**Tufm (Elongation factor Tu, mitochondrial) in Rattus norvegicus [P85834]**

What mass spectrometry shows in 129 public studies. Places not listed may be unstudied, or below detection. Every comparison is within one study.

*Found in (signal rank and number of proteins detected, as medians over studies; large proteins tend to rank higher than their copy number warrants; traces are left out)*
- lateral septum	#68 of 3800 (1 study)
- left ventricle	#85 of 5400 (1 study)
- kidney tubules	#100 of 5900 (1 study)
- submandibular gland	#100 of 4700 (1 study)
- right ventricle	#92 of 3200 (2 studies, 88 to 96)
- left atrium	#120 of 5600 (1 study)
- right atrium	#130 of 5700 (1 study)
- glomerulus	#140 of 6200 (1 study)
- R28 cells	#120 of 4200 (1 study)
- cerebellar white matter	#140 of 4900 (1 study)
- atrial cardiomyocytes	#130 of 4400 (1 study)
- spermatocytes	#130 of 4300 (1 study)
- heart left ventricle	#120 of 3300 (5 studies, 66 to 190)
- heart ventricle	#99 of 2100 (1 study)
- cerebellum molecular layer	#160 of 5100 (1 study)
- spermatids	#160 of 4200 (1 study)
- Sertoli cells	#160 of 4400 (1 study)
- heart	#120 of 2100 (14 studies, middle half 110 to 160)
- visual cortex	#110 of 1900 (1 study)
- medial prefrontal cortex	#210 of 4500 (1 study)
- kidney	#200 of 4000 (6 studies, 130 to 310)
- medial amygdala	#230 of 4500 (1 study)
- cardiomyocytes	#210 of 3500 (4 studies, 120 to 300)
- primitive heart tube	#310 of 7100 (1 study)
- INS-1 cells	#260 of 5000 (1 study)
- cortical neurons	#210 of 3300 (2 studies, 150 to 280)
- hippocampus	#230 of 3800 (10 studies, middle half 220 to 260)
- frontal cortex	#280 of 5800 (2 studies, 240 to 330)
- NR8383 cells	#230 of 3700 (2 studies, 180 to 290)
- INS-1E cells	#320 of 6300 (2 studies, 230 to 410)
- neocortex	#230 of 3300 (1 study)
- cardiomyocyte-neuron co-culture	#210 of 2500 (1 study)
- brain	#240 of 3200 (9 studies, middle half 190 to 310)
- NR8383 macrophages	#160 of 1300 (1 study)
- heart primordium	#370 of 7200 (1 study)
- ependymal cells	#150 of 1100 (1 study)
- spinal dorsal horn	#210 of 1700 (1 study)
- neurointermediate lobe of pituitary	#440 of 7400 (2 studies, 400 to 470)
- liver microtissues	#150 of 880 (1 study)
- nucleus accumbens	#400 of 5900 (2 studies, 200 to 600)
- liver	#300 of 3000 (14 studies, middle half 240 to 380)
- muscle	#210 of 1400 (1 study)
- cultured neuronal cells	#450 of 6300 (1 study)
- bone marrow mesenchymal stromal cells	#490 of 7300 (1 study)
- testis	#330 of 3000 (4 studies, 240 to 370)
- trigeminal ganglion	#420 of 4800 (1 study)
- oligodendrocyte precursor cells	#360 of 3400 (1 study)
- skeletal muscle	#310 of 2600 (2 studies, 200 to 420)
- INS-1 832/13 cells	#360 of 3200 (1 study)
- colon	#290 of 1800 (1 study)
- prostate	#450 of 3900 (1 study)
- spinal cord	#550 of 5500 (4 studies, 190 to 870)
- thymus	#460 of 3800 (1 study)
- cardiac fibroblasts	#400 of 2800 (1 study)
- RCS cells	#440 of 3400 (1 study)
- tibialis anterior muscle	#200 of 640 (1 study)
- C6 cells	#270 of 1100 (2 studies, 230 to 310)
- plantaris muscle	#300 of 1100 (1 study)
- cochlea	#420 of 2000 (1 study)
- cerebral cortex	#600 of 3900 (1 study)
- spleen	#500 of 2600 (1 study)
- ovary	#490 of 2400 (1 study)
- gastrocnemius muscle	#200 of 400 (1 study)
- astrocytes	#500 of 2200 (2 studies, 410 to 580)
- skin	#300 of 780 (1 study)
- lung	#810 of 5100 (3 studies, 730 to 900)
- blood	#450 of 1400 (1 study)
- primary hepatocytes	#590 of 2200 (1 study)
- biotube graft	#520 of 1600 (1 study)
- retina	#360 of 690 (1 study)
- bronchoalveolar lavage fluid	#470 of 1100 (1 study)
- PC12 cells	#920 of 3700 (2 studies, 500 to 1300)

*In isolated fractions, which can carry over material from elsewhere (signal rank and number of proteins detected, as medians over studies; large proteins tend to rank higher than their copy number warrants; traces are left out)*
- heart, mitochondria	#37 of 790 (1 study)
- hippocampus, synaptosomes	#77 of 2100 (1 study)
- INS-1E cells, membranes	#160 of 9300 (1 study)
- adrenal cortex, extracellular matrix	#23 of 170 (1 study)
- right ventricle, mitochondria	#100 of 2500 (1 study)
- frontal cortex, synaptosomes	#220 of 6700 (1 study)
- striatum, membranes	#140 of 2400 (1 study)
- cardiomyocytes, membranes and myofilaments	#120 of 1500 (1 study)
- cultured neurons, membranes	#170 of 2300 (1 study)
- prefrontal cortex, synaptosomes	#160 of 1800 (1 study)
- hippocampus, synaptoneurosomes	#330 of 3800 (1 study)
- spleen, extracellular matrix extract	#130 of 480 (1 study)
- spermatids, manchette	#300 of 1700 (1 study)
- PC12 cells, culture medium	#290 of 1200 (1 study)
- prefrontal cortex, cytosol	#310 of 1200 (2 studies)
- L6 myoblasts, membranes	#860 of 6200 (1 study)
- INS-1E cells, nucleus	#1100 of 9300 (1 study)

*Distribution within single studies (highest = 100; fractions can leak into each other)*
- left ventricle 100, right ventricle 92, right atrium 42, left atrium 40
- heart 100, kidney 43, skeletal muscle 42, brain 25, down to lung 6
- kidney 100, skeletal muscle 44, testis 44, lung 16
- kidney 100, brain 64, liver 57, testis 47
- fractions of INS-1E cells: membranes 100, whole 35, nucleus 17, cytoplasm 1

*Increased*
- angiotumoroids of primary rat breast tumor cells co-cultured with adipose-derived microvascular fragments in low-attachment culture vs spheroids of primary rat breast tumor cells grown in low-attachment culture | angiotumoroid (tumor cells plus microvascular fragments) vs tumor cell spheroid | 1.7-fold (n=4)
- membrane-enriched fraction of rat L6 myoblast cell line differentiated into myotubes | 3 days of differentiation vs undifferentiated myoblasts | 1.4-fold (n=3)
- membrane-enriched fraction of rat L6 myoblast cell line differentiated into myotubes | 7-day myotubes vs undifferentiated myoblasts | 2.2-fold (n=3)
- rat PC12 cells (total cell lysate) | ATG5 knockout vs wild type | quantified only in ATG5 KO (n=3)

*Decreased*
- secreted proteins in the culture medium of rat PC12 cells | VAMP7 knockout vs wild type | 5.6-fold (n=3)
- spinal cord of adult Sprague-Dawley rats | cryoapplication spinal cord injury site vs intact (15 h) | 1.6-fold (n=2)

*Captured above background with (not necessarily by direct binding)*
- anti-AKAP2 immunoprecipitations from primary rat cardiac fibroblasts | AKAP2 immunoprecipitation vs control IgG | quantified only in AKAP2 IP (n=3)
- anti-HA pull-downs from rat INS-1E cells | Tent5a wild-type pull-down vs uninduced control pull-down | 11-fold (n=4)
- anti-HA pull-downs from rat INS-1E cells | catalytically inactive Tent5a M1 pull-down vs uninduced control pull-down | 17-fold (n=4)

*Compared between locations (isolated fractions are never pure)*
- decellularized extracellular matrix from adult Sprague-Dawley rat adrenal cortex | outer fraction vs inner fraction | 3.2-fold lower (n=6)
- Rattus norvegicus | cardiac fibroblasts vs cardiomyocytes | 2.2-fold lower (n=3)
- Rattus norvegicus INS-1E cells | cytoplasm vs total lysate | 52-fold lower (n=3)
- Rattus norvegicus INS-1E cells | membrane fraction vs total lysate | 2.3-fold higher (n=3)
- Rattus norvegicus INS-1E cells | nucleus vs total lysate | 2.1-fold lower (n=3)
- Rattus norvegicus | kidney vs lung | 7.8-fold higher (n=8, technical repeats)
- Rattus norvegicus | kidney vs liver | 1.7-fold higher (n=3)
- Rattus norvegicus | tubules vs glomeruli, after ex vivo perifusion | 1.8-fold higher (n=3)
- heart tissue of rats | left atrium vs left ventricle | 2.3-fold lower (n=3)
- Rattus norvegicus | lung vs kidney | 6.6-fold lower (n=4)
- Rattus norvegicus | skeletal muscle vs liver, both fresh frozen | 2.6-fold higher (n=4)
- heart tissue of rats | right atrium vs right ventricle | 2.2-fold lower (n=3)
- Rattus norvegicus | leg muscle vs kidney | 2.1-fold lower (n=4)
- Rattus norvegicus | testis vs kidney | 2.2-fold lower (n=4)